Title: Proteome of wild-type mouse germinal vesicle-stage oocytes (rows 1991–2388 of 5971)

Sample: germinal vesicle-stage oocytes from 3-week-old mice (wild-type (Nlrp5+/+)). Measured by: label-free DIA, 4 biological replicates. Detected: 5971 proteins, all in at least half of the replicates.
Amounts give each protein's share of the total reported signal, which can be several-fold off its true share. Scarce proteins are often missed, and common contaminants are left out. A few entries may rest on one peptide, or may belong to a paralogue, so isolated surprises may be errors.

Trappc2l (Trafficking protein particle complex subunit 2-like protein): 63 ppm; Snrpa1 (U2 small nuclear ribonucleoprotein A'): 63 ppm; Oard1 (ADP-ribose glycohydrolase OARD1): 63 ppm; Dguok (Deoxyguanosine kinase, mitochondrial): 63 ppm; Atp9a (Probable phospholipid-transporting ATPase IIA): 63 ppm; Chm (Rab proteins geranylgeranyltransferase component A 1): 63 ppm; Angel1 (Protein angel homolog 1): 63 ppm; Paqr6 (Membrane progestin receptor delta): 63 ppm; Atp5mg (ATP synthase F(0) complex subunit g, mitochondrial): 63 ppm; Polr2b (DNA-directed RNA polymerase II subunit RPB2): 63 ppm; Iscu (Iron-sulfur cluster assembly enzyme ISCU): 63 ppm; Lrpap1 (Alpha-2-macroglobulin receptor-associated protein): 62 ppm; Ssb (Lupus La protein homolog): 62 ppm; Ndufs4 (NADH dehydrogenase [ubiquinone] iron-sulfur protein 4, mitochondrial): 62 ppm; Gnpda1 (Glucosamine-6-phosphate deaminase 1): 62 ppm; Drap1 (Dr1-associated corepressor): 62 ppm; Retreg3 (Reticulophagy regulator 3): 62 ppm; Ube2s (Ubiquitin-conjugating enzyme E2 S): 62 ppm; Pdcd2l (Programmed cell death protein 2-like): 62 ppm.
Mdm4 (Protein Mdm4): 62 ppm; Bloc1s3 (Biogenesis of lysosome-related organelles complex 1 subunit 3): 62 ppm; Anxa4 (Annexin A4): 62 ppm; Yy1 (Transcriptional repressor protein YY1): 62 ppm; Pbp2 (Phosphatidylethanolamine-binding protein 2): 61 ppm; Pals2 (Protein PALS2): 61 ppm; Dcaf1 (DDB1- and CUL4-associated factor 1): 61 ppm; Cstf1 (Cleavage stimulation factor subunit 1): 61 ppm; Cox7a2 (Cytochrome c oxidase subunit 7A2, mitochondrial): 61 ppm; Tmx4 (Thioredoxin-related transmembrane protein 4): 61 ppm; Tmcc3 (Transmembrane and coiled-coil domain protein 3): 61 ppm; Herc4 (Probable E3 ubiquitin-protein ligase HERC4): 61 ppm; Casp6 (Caspase-6): 61 ppm; Nup107 (Nuclear pore complex protein Nup107): 61 ppm; Lamc2 (Laminin subunit gamma-2): 61 ppm; Sytl2 (Synaptotagmin-like protein 2): 61 ppm; Nup37 (Nucleoporin Nup37): 61 ppm; Sgpl1 (Sphingosine-1-phosphate lyase 1): 61 ppm; Dnmt3l (DNA (cytosine-5)-methyltransferase 3-like): 61 ppm.
Dop1a (Protein DOP1A): 61 ppm; Spg7 (Mitochondrial inner membrane m-AAA protease component paraplegin): 61 ppm; Sos1 (Son of sevenless homolog 1): 61 ppm; Wdr7 (WD repeat-containing protein 7): 61 ppm; Rdh14 (Retinol dehydrogenase 14): 61 ppm; Aldh3a2 (Aldehyde dehydrogenase family 3 member A2): 61 ppm; Polr2h (DNA-directed RNA polymerases I, II, and III subunit RPABC3): 61 ppm; Atp13a1 (Endoplasmic reticulum transmembrane helix translocase): 61 ppm; H2ac4/H2ac6/H2ac7/… (Histone H2A type 1-B): 61 ppm; Lhx8 (LIM/homeobox protein Lhx8): 60 ppm; Slc7a2 (Cationic amino acid transporter 2): 60 ppm; Reps1 (RalBP1-associated Eps domain-containing protein 1): 60 ppm; Rab3il1 (Guanine nucleotide exchange factor for Rab-3A): 60 ppm; Dab2 (Disabled homolog 2): 60 ppm; Fars2 (Phenylalanine--tRNA ligase, mitochondrial): 60 ppm; Atg7 (Ubiquitin-like modifier-activating enzyme ATG7): 60 ppm; Kcmf1 (E3 ubiquitin-protein ligase KCMF1): 60 ppm; Ppfibp2 (Liprin-beta-2): 60 ppm; Sdf2l1 (Stromal cell-derived factor 2-like protein 1): 60 ppm.
Lypla2 (Acyl-protein thioesterase 2): 60 ppm; Srsf6 (Serine/arginine-rich splicing factor 6): 60 ppm; Rpl21 (Large ribosomal subunit protein eL21): 60 ppm; Tmem135 (Transmembrane protein 135): 60 ppm; Txndc9 (Thioredoxin domain-containing protein 9): 60 ppm; Usp30 (Ubiquitin carboxyl-terminal hydrolase 30): 60 ppm; Glo1 (Lactoylglutathione lyase): 60 ppm; Map1s (Microtubule-associated protein 1S): 60 ppm; Enpp5 (Ectonucleotide pyrophosphatase/phosphodiesterase family member 5): 60 ppm; Pex6 (Peroxisomal ATPase PEX6): 60 ppm; Atg2a (Autophagy-related protein 2 homolog A): 60 ppm; Dnajc10 (DnaJ homolog subfamily C member 10): 60 ppm; Rps27 (Small ribosomal subunit protein eS27): 60 ppm; Dcps (m7GpppX diphosphatase): 60 ppm; Ptk2 (Focal adhesion kinase 1): 59 ppm; Cherp (Calcium homeostasis endoplasmic reticulum protein): 59 ppm; Ncoa5 (Nuclear receptor coactivator 5): 59 ppm; Rpl8 (Large ribosomal subunit protein uL2): 59 ppm; Adss1 (Adenylosuccinate synthetase isozyme 1): 59 ppm.
Prkaca (cAMP-dependent protein kinase catalytic subunit alpha): 59 ppm; Adrm1 (Proteasomal ubiquitin receptor ADRM1): 59 ppm; Ift22 (Intraflagellar transport protein 22 homolog): 59 ppm; Afg2a (ATPase family gene 2 protein homolog A): 59 ppm; Fkbp6 (Inactive peptidyl-prolyl cis-trans isomerase FKBP6): 59 ppm; Tacc1 (Transforming acidic coiled-coil-containing protein 1): 59 ppm; Rpl10 (Large ribosomal subunit protein uL16): 59 ppm; Rabac1 (Prenylated Rab acceptor protein 1): 59 ppm; Elmo2 (Engulfment and cell motility protein 2): 59 ppm; Hsf2bp (Heat shock factor 2-binding protein): 59 ppm; Mettl16 (RNA N(6)-adenosine-methyltransferase METTL16): 59 ppm; Mmut (Methylmalonyl-CoA mutase, mitochondrial): 59 ppm; Cert1 (Ceramide transfer protein): 58 ppm; Chkb (Choline/ethanolamine kinase): 58 ppm; Vamp8 (Vesicle-associated membrane protein 8): 58 ppm; Lman2l (VIP36-like protein): 58 ppm; Igf2r (Cation-independent mannose-6-phosphate receptor): 58 ppm; Dicer1 (Endoribonuclease Dicer): 58 ppm; Calm1/Calm2/Calm3 (Calmodulin-1): 58 ppm.
Tm9sf1 (Transmembrane 9 superfamily member 1): 58 ppm; Txndc2 (Thioredoxin domain-containing protein 2): 58 ppm; Ube4b (Ubiquitin conjugation factor E4 B): 58 ppm; Cenpv (Centromere protein V): 58 ppm; Rpusd2 (Pseudouridylate synthase RPUSD2): 58 ppm; Erlec1 (Endoplasmic reticulum lectin 1): 58 ppm; Nolc1 (Nucleolar and coiled-body phosphoprotein 1): 58 ppm; Ddx17 (Probable ATP-dependent RNA helicase DDX17): 58 ppm; Wdr11 (WD repeat-containing protein 11): 58 ppm; Ppme1 (Protein phosphatase methylesterase 1): 58 ppm; Xpot (Exportin-T): 58 ppm; Gsk3b (Glycogen synthase kinase-3 beta): 58 ppm; Slc35b1 (Solute carrier family 35 member B1): 58 ppm; Rdh12 (Retinol dehydrogenase 12): 58 ppm; Ptk7 (Inactive tyrosine-protein kinase 7): 58 ppm; Tnpo3 (Transportin-3): 58 ppm; Snx3 (Sorting nexin-3): 58 ppm; Wwp2 (NEDD4-like E3 ubiquitin-protein ligase WWP2): 58 ppm; Mdc1 (Mediator of DNA damage checkpoint protein 1): 58 ppm.
Lamtor1 (Ragulator complex protein LAMTOR1): 57 ppm; Nck2 (Cytoplasmic protein NCK2): 57 ppm; Msto1 (Protein misato homolog 1): 57 ppm; Txlng (Gamma-taxilin): 57 ppm; Map2k1 (Dual specificity mitogen-activated protein kinase kinase 1): 57 ppm; Eefsec (Selenocysteine-specific elongation factor): 57 ppm; Csnk2b (Casein kinase II subunit beta): 57 ppm; Ttyh3 (Protein tweety homolog 3): 57 ppm; Oxr1 (Oxidation resistance protein 1): 57 ppm; Bola2 (BolA-like protein 2): 57 ppm; Scrib (Protein scribble homolog): 57 ppm; Iqsec1 (IQ motif and SEC7 domain-containing protein 1): 57 ppm; Rpl23 (Large ribosomal subunit protein uL14): 57 ppm; Tbc1d9b (TBC1 domain family member 9B): 57 ppm; Pi4ka (Phosphatidylinositol 4-kinase alpha): 57 ppm; Srpk1 (SRSF protein kinase 1): 57 ppm; Sf3a1 (Splicing factor 3A subunit 1): 57 ppm; Exosc8 (Exosome complex component RRP43): 57 ppm; Vps13a (Intermembrane lipid transfer protein VPS13A): 57 ppm.
Ptprf (Receptor-type tyrosine-protein phosphatase F): 57 ppm; Map3k5 (Mitogen-activated protein kinase kinase kinase 5): 57 ppm; Nup54 (Nuclear pore complex protein Nup54): 57 ppm; Pigt (GPI-anchor transamidase component PIGT): 57 ppm; Myo5a (Unconventional myosin-Va): 57 ppm; Alg5 (Dolichyl-phosphate beta-glucosyltransferase): 57 ppm; Htatip2 (Protein HTATIP2): 57 ppm; Mlst8 (Target of rapamycin complex subunit LST8): 57 ppm; Psip1 (PC4 and SFRS1-interacting protein): 57 ppm; Coro1b (Coronin-1B): 57 ppm; Mars1 (Methionine--tRNA ligase, cytoplasmic): 56 ppm; Mtnd5 (NADH-ubiquinone oxidoreductase chain 5): 56 ppm; Tbrg4 (FAST kinase domain-containing protein 4): 56 ppm; Msn (Moesin): 56 ppm; Fnta (Protein farnesyltransferase/geranylgeranyltransferase type-1 subunit alpha): 56 ppm; Flot2 (Flotillin-2): 56 ppm; Dock9 (Dedicator of cytokinesis protein 9): 56 ppm; Snx2 (Sorting nexin-2): 56 ppm; Snx6 (Sorting nexin-6): 56 ppm.
Acy1 (Aminoacylase-1): 56 ppm; Lrrc8e (Volume-regulated anion channel subunit LRRC8E): 56 ppm; Sycp2l (Synaptonemal complex protein 2-like): 56 ppm; Rnmt (mRNA cap guanine-N(7) methyltransferase): 56 ppm; Sec11c (Signal peptidase complex catalytic subunit SEC11C): 56 ppm; Znrd2 (Protein ZNRD2): 56 ppm; Pacc1 (Proton-activated chloride channel): 56 ppm; Dnajc1 (DnaJ homolog subfamily C member 1): 55 ppm; Mrpl38 (Large ribosomal subunit protein mL38): 55 ppm; Tsnax (Translin-associated protein X): 55 ppm; Tst (Thiosulfate sulfurtransferase): 55 ppm; Osgep (tRNA N6-adenosine threonylcarbamoyltransferase): 55 ppm; Pdp1 ([Pyruvate dehydrogenase [acetyl-transferring]]-phosphatase 1, mitochondrial): 55 ppm; Lpcat3 (Lysophospholipid acyltransferase 5): 55 ppm; Ccdc124 (Coiled-coil domain-containing protein 124): 54 ppm; Dusp12 (Dual specificity protein phosphatase 12): 54 ppm; Tdrd3 (Tudor domain-containing protein 3): 54 ppm; Fasn (Fatty acid synthase): 54 ppm; Rimkla (N-acetylaspartylglutamate synthase A): 54 ppm.
Nsun2 (RNA cytosine C(5)-methyltransferase NSUN2): 54 ppm; Fam114a2 (Protein FAM114A2): 54 ppm; Prpf40a (Pre-mRNA-processing factor 40 homolog A): 54 ppm; Eif2ak4 (eIF-2-alpha kinase GCN2): 54 ppm; Tln1 (Talin-1): 54 ppm; Usp8 (Ubiquitin carboxyl-terminal hydrolase 8): 54 ppm; Stambp (STAM-binding protein): 54 ppm; Mark3 (MAP/microtubule affinity-regulating kinase 3): 54 ppm; Hikeshi (Protein Hikeshi): 54 ppm; Vps45 (Vacuolar protein sorting-associated protein 45): 54 ppm; Dipk2a (Divergent protein kinase domain 2A): 54 ppm; Use1 (Vesicle transport protein USE1): 54 ppm; Ndufa7 (NADH dehydrogenase [ubiquinone] 1 alpha subcomplex subunit 7): 54 ppm; Slc25a11 (Mitochondrial 2-oxoglutarate/malate carrier protein): 54 ppm; Ufc1 (Ubiquitin-fold modifier-conjugating enzyme 1): 54 ppm; Ipo4 (Importin-4): 54 ppm; Babam1 (BRISC and BRCA1-A complex member 1): 54 ppm; Pam16 (Mitochondrial import inner membrane translocase subunit TIM16): 54 ppm; Nup133 (Nuclear pore complex protein Nup133): 54 ppm.
Stau1 (Double-stranded RNA-binding protein Staufen homolog 1): 54 ppm; Bclaf1 (Bcl-2-associated transcription factor 1): 54 ppm; Slc26a6 (Solute carrier family 26 member 6): 54 ppm; Cisd2 (CDGSH iron-sulfur domain-containing protein 2): 54 ppm; Appl2 (DCC-interacting protein 13-beta): 54 ppm; Gnaq (Guanine nucleotide-binding protein G(q) subunit alpha): 54 ppm; Pabpn1 (Polyadenylate-binding protein 2): 54 ppm; Cdc34 (Ubiquitin-conjugating enzyme E2 R1): 54 ppm; Elp3 (Elongator complex protein 3): 54 ppm; Aldh1l1 (Cytosolic 10-formyltetrahydrofolate dehydrogenase): 54 ppm; Ssr1 (Translocon-associated protein subunit alpha): 54 ppm; Usp10 (Ubiquitin carboxyl-terminal hydrolase 10): 53 ppm; Bspry (B box and SPRY domain-containing protein): 53 ppm; Pdcd4 (Programmed cell death protein 4): 53 ppm; Trim25 (E3 ubiquitin/ISG15 ligase TRIM25): 53 ppm; Rab32 (Ras-related protein Rab-32): 53 ppm; Arhgap12 (Rho GTPase-activating protein 12): 53 ppm; Elac2 (Zinc phosphodiesterase ELAC protein 2): 53 ppm; Hccs (Holocytochrome c-type synthase): 53 ppm.
Clic1 (Chloride intracellular channel protein 1): 53 ppm; Rdh10 (Retinol dehydrogenase 10): 53 ppm; Cluh (Clustered mitochondria protein homolog): 53 ppm; Tulp3 (Tubby-related protein 3): 53 ppm; Kif23 (Kinesin-like protein KIF23): 53 ppm; Tmed4 (Transmembrane emp24 domain-containing protein 4): 53 ppm; Polrmt (DNA-directed RNA polymerase, mitochondrial): 53 ppm; Rims3 (Regulating synaptic membrane exocytosis protein 3): 53 ppm; Cog7 (Conserved oligomeric Golgi complex subunit 7): 53 ppm; Casp2 (Caspase-2): 53 ppm; Hint2 (Adenosine 5'-monophosphoramidase HINT2): 53 ppm; DSCC1 (Sister chromatid cohesion protein DCC1): 53 ppm; Prkd1 (Serine/threonine-protein kinase D1): 53 ppm; Sympk (Symplekin): 53 ppm; Psmg1 (Proteasome assembly chaperone 1): 53 ppm; Rb1cc1 (RB1-inducible coiled-coil protein 1): 53 ppm; Gna13 (Guanine nucleotide-binding protein subunit alpha-13): 52 ppm; Aida (Axin interactor, dorsalization-associated protein): 52 ppm; Plk1 (Serine/threonine-protein kinase PLK1): 52 ppm.
Mrps22 (Small ribosomal subunit protein mS22): 52 ppm; Ptpn23 (Tyrosine-protein phosphatase non-receptor type 23): 52 ppm; Smg1 (Serine/threonine-protein kinase SMG1): 52 ppm; Ubr2 (E3 ubiquitin-protein ligase UBR2): 52 ppm; Ranbp3 (Ran-binding protein 3): 52 ppm; Xpo5 (Exportin-5): 52 ppm; Lgalsl (Galectin-related protein): 52 ppm; Zzef1 (Zinc finger ZZ-type and EF-hand domain-containing protein 1): 52 ppm; Gja4 (Gap junction alpha-4 protein): 52 ppm; Tmx1 (Thioredoxin-related transmembrane protein 1): 52 ppm; Ociad1 (OCIA domain-containing protein 1): 52 ppm; Ube4a (Ubiquitin conjugation factor E4 A): 52 ppm; Tgm2 (Protein-glutamine gamma-glutamyltransferase 2): 52 ppm; Slc18a2 (Synaptic vesicular amine transporter): 52 ppm; Gcfc2 (Intron Large complex component GCFC2): 52 ppm; Mal2 (Protein MAL2): 52 ppm; Tigar (Fructose-2,6-bisphosphatase TIGAR): 52 ppm; Fcsk (L-fucose kinase): 52 ppm; Mri1 (Methylthioribose-1-phosphate isomerase): 52 ppm.
Clpx (ATP-dependent clpX-like chaperone, mitochondrial): 52 ppm; Sh3glb1 (Endophilin-B1): 52 ppm; Upf2 (Regulator of nonsense transcripts 2): 52 ppm; C2cd2 (C2 domain-containing protein 2): 52 ppm; Rbm26 (RNA-binding protein 26): 52 ppm; Zranb2 (Zinc finger Ran-binding domain-containing protein 2): 52 ppm; Acadm (Medium-chain specific acyl-CoA dehydrogenase, mitochondrial): 52 ppm; Med15 (Mediator of RNA polymerase II transcription subunit 15): 52 ppm; Psmd10 (26S proteasome non-ATPase regulatory subunit 10): 52 ppm; Nae1 (NEDD8-activating enzyme E1 regulatory subunit): 52 ppm; Rab33b (Ras-related protein Rab-33B): 52 ppm; Ppp2r2a (Serine/threonine-protein phosphatase 2A 55 kDa regulatory subunit B alpha isoform): 52 ppm; Ccdc93 (Coiled-coil domain-containing protein 93): 52 ppm; Txnrd3 (Thioredoxin reductase 3): 51 ppm; Qrich1 (Transcriptional regulator QRICH1): 51 ppm; Mccc2 (Methylcrotonoyl-CoA carboxylase beta chain, mitochondrial): 51 ppm; Mfn2 (Mitofusin-2): 51 ppm; Stard10 (START domain-containing protein 10): 51 ppm; Col6a5 (Collagen alpha-5(VI) chain): 51 ppm.
Prrc2a (Protein PRRC2A): 51 ppm; Ptges2 (Prostaglandin E synthase 2): 51 ppm; Srprb (Signal recognition particle receptor subunit beta): 51 ppm; Hmgb2 (High mobility group protein B2): 51 ppm; Inpp5f (Phosphatidylinositide phosphatase SAC2): 51 ppm; Smarcc1 (SWI/SNF complex subunit SMARCC1): 51 ppm; Hprt1 (Hypoxanthine-guanine phosphoribosyltransferase): 51 ppm; Msh6 (DNA mismatch repair protein Msh6): 51 ppm; Cstf3 (Cleavage stimulation factor subunit 3): 51 ppm; Hbs1l (HBS1-like protein): 51 ppm; Napg (Gamma-soluble NSF attachment protein): 51 ppm; Fbxo7 (F-box only protein 7): 51 ppm; Faim (Fas apoptotic inhibitory molecule 1): 51 ppm; Snx1 (Sorting nexin-1): 51 ppm; Pitpna (Phosphatidylinositol transfer protein alpha isoform): 51 ppm; Timmdc1 (Complex I assembly factor TIMMDC1, mitochondrial): 51 ppm; Gba2 (Non-lysosomal glucosylceramidase): 51 ppm; Ciao1 (Probable cytosolic iron-sulfur protein assembly protein CIAO1): 51 ppm; Map7 (Ensconsin): 51 ppm.
Tjp2 (Tight junction protein 2): 51 ppm; Trnt1 (CCA tRNA nucleotidyltransferase 1, mitochondrial): 51 ppm; Rictor (Rapamycin-insensitive companion of mTOR): 51 ppm; Vps52 (Vacuolar protein sorting-associated protein 52 homolog): 51 ppm; Spr (Sepiapterin reductase): 51 ppm; Obsl1 (Obscurin-like protein 1): 51 ppm; Mtr (Methionine synthase): 51 ppm; Abhd6 (Monoacylglycerol lipase ABHD6): 51 ppm; Sccpdh (Saccharopine dehydrogenase-like oxidoreductase): 51 ppm; Pcyox1l (Prenylcysteine oxidase 1-like): 51 ppm; Haus3 (HAUS augmin-like complex subunit 3): 51 ppm; Atp6v0c (V-type proton ATPase 16 kDa proteolipid subunit c): 51 ppm; Itpr1 (Inositol 1,4,5-trisphosphate-gated calcium channel ITPR1): 51 ppm; Lrrfip1 (Leucine-rich repeat flightless-interacting protein 1): 50 ppm; Polr2e (DNA-directed RNA polymerases I, II, and III subunit RPABC1): 50 ppm; Bace2 (Beta-secretase 2): 50 ppm; Tmco1 (Calcium load-activated calcium channel): 50 ppm; Asph (Aspartyl/asparaginyl beta-hydroxylase): 50 ppm; Sh3gl1 (Endophilin-A2): 50 ppm.
Ddx41 (Probable ATP-dependent RNA helicase DDX41): 50 ppm; Gsn (Gelsolin): 50 ppm; Cog8 (Conserved oligomeric Golgi complex subunit 8): 50 ppm; Pkp4 (Plakophilin-4): 50 ppm; Papola (Poly(A) polymerase alpha): 50 ppm; Slk (STE20-like serine/threonine-protein kinase): 50 ppm; Naa15 (N-alpha-acetyltransferase 15, NatA auxiliary subunit): 50 ppm; Trmt10c (tRNA methyltransferase 10 homolog C): 50 ppm; Fam177a1 (Protein FAM177A1): 50 ppm; Atp6v0a2 (V-type proton ATPase 116 kDa subunit a 2): 50 ppm; Rock1 (Rho-associated protein kinase 1): 50 ppm; Haus4 (HAUS augmin-like complex subunit 4): 50 ppm; Stx16 (Syntaxin-16): 49 ppm; Tdp2 (Tyrosyl-DNA phosphodiesterase 2): 49 ppm; Exoc7 (Exocyst complex component 7): 49 ppm; Cgnl1 (Cingulin-like protein 1): 49 ppm; Mpi (Mannose-6-phosphate isomerase): 49 ppm; Pan3 (PAN2-PAN3 deadenylation complex subunit Pan3): 49 ppm; Rela (Transcription factor p65): 49 ppm.
Nup160 (Nuclear pore complex protein Nup160): 49 ppm; Limk1 (LIM domain kinase 1): 49 ppm; Mrps27 (Small ribosomal subunit protein mS27): 49 ppm; Kdm2b (Lysine-specific demethylase 2B): 49 ppm; Brox (BRO1 domain-containing protein BROX): 49 ppm; Gart (Trifunctional purine biosynthetic protein adenosine-3): 49 ppm; Mrps34 (Small ribosomal subunit protein mS34): 49 ppm; Dnmt3a (DNA (cytosine-5)-methyltransferase 3A): 49 ppm; Col4a1 (Collagen alpha-1(IV) chain): 49 ppm; Erbb2 (Receptor tyrosine-protein kinase erbB-2): 49 ppm; Inpp5k (Inositol polyphosphate 5-phosphatase K): 49 ppm; Stk38l (Serine/threonine-protein kinase 38-like): 49 ppm; Abca5 (Cholesterol transporter ABCA5): 49 ppm; Pgrmc2 (Membrane-associated progesterone receptor component 2): 49 ppm; mt-Co3 (Cytochrome c oxidase subunit 3): 49 ppm; Sec23ip (SEC23-interacting protein): 49 ppm; Cers2 (Ceramide synthase 2): 49 ppm; Sfxn1 (Sideroflexin-1): 49 ppm; Elovl1 (Very long chain fatty acid elongase 1): 49 ppm.
Cdk5rap3 (CDK5 regulatory subunit-associated protein 3): 49 ppm; Ears2 (Nondiscriminating glutamyl-tRNA synthetase EARS2, mitochondrial): 48 ppm; Smu1 (WD40 repeat-containing protein SMU1): 48 ppm; Ddx39a (ATP-dependent RNA helicase DDX39A): 48 ppm; Slc25a14 (Brain mitochondrial carrier protein 1): 48 ppm; Necap1 (Adaptin ear-binding coat-associated protein 1): 48 ppm; Tbc1d1 (TBC1 domain family member 1): 48 ppm; Pck2 (Phosphoenolpyruvate carboxykinase [GTP], mitochondrial): 48 ppm; Ufsp2 (Ufm1-specific protease 2): 48 ppm; Ube3c (Ubiquitin-protein ligase E3C): 48 ppm; Stk25 (Serine/threonine-protein kinase 25): 48 ppm; Stard13 (StAR-related lipid transfer protein 13): 48 ppm; Ttc1 (Tetratricopeptide repeat protein 1): 48 ppm; Nfkbib (NF-kappa-B inhibitor beta): 48 ppm; Alg8 (Dolichyl pyrophosphate Glc1Man9GlcNAc2 alpha-1,3-glucosyltransferase): 48 ppm; Nkiras1 (NF-kappa-B inhibitor-interacting Ras-like protein 1): 48 ppm; Pkp1 (Plakophilin-1): 48 ppm; Nampt (Nicotinamide phosphoribosyltransferase): 48 ppm; Ttyh2 (Protein tweety homolog 2): 48 ppm.
Ergic1 (Endoplasmic reticulum-Golgi intermediate compartment protein 1): 48 ppm; Abi1 (Abl interactor 1): 48 ppm; Aplf (Aprataxin and PNK-like factor): 48 ppm; Rnf123 (E3 ubiquitin-protein ligase RNF123): 48 ppm; Tmtc4 (Protein O-mannosyl-transferase TMTC4): 48 ppm; Sarnp (SAP domain-containing ribonucleoprotein): 48 ppm; Ubap2l (Ubiquitin-associated protein 2-like): 48 ppm; Wbp2 (WW domain-binding protein 2): 48 ppm; Arrdc1 (Arrestin domain-containing protein 1): 48 ppm; Psen1 (Presenilin-1): 48 ppm; Psmg2 (Proteasome assembly chaperone 2): 48 ppm; Supv3l1 (ATP-dependent RNA helicase SUPV3L1, mitochondrial): 48 ppm; Dazl (Deleted in azoospermia-like): 48 ppm; Fen1 (Flap endonuclease 1): 48 ppm; Ppp6c (Serine/threonine-protein phosphatase 6 catalytic subunit): 48 ppm; Mtarc2 (Mitochondrial amidoxime reducing component 2): 48 ppm; Cc2d1a (Coiled-coil and C2 domain-containing protein 1A): 48 ppm; Vma12 (Vacuolar ATPase assembly protein VMA12): 48 ppm; Tspan8 (Tetraspanin-8): 48 ppm.
Lrp1 (Prolow-density lipoprotein receptor-related protein 1): 48 ppm; Coa7 (Cytochrome c oxidase assembly factor 7): 48 ppm; Sfr1 (Swi5-dependent recombination DNA repair protein 1 homolog): 47 ppm; Setd1a (Histone-lysine N-methyltransferase SETD1A): 47 ppm; Nedd4 (E3 ubiquitin-protein ligase NEDD4): 47 ppm; Yars2 (Tyrosine--tRNA ligase, mitochondrial): 47 ppm; Fth1 (Ferritin heavy chain): 47 ppm; Abhd11 (sn-1-specific diacylglycerol lipase ABHD11): 47 ppm; Tmem147 (BOS complex subunit TMEM147): 47 ppm; Endog (Endonuclease G, mitochondrial): 47 ppm; Otud4 (OTU domain-containing protein 4): 47 ppm; Exosc10 (Exosome complex component 10): 47 ppm; Rbm17 (Splicing factor 45): 47 ppm; Fbxo9 (F-box only protein 9): 47 ppm; Eml4 (Echinoderm microtubule-associated protein-like 4): 47 ppm; Mcoln1 (Mucolipin-1): 47 ppm; Vcpkmt (Protein N-lysine methyltransferase METTL21D): 47 ppm; Trim71 (E3 ubiquitin-protein ligase TRIM71): 47 ppm.